## SHexCer 20:2

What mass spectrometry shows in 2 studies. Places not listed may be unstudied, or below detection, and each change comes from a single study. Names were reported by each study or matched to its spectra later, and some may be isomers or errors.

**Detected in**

- epididymal adipose tissue (Mus musculus); 1 study
- skeletal muscle (Mus musculus); 1 study

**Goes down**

- femoral muscle of male C57BL/6J mice | aged (112 weeks) vs young (8 weeks) | 2.2-fold (n=5)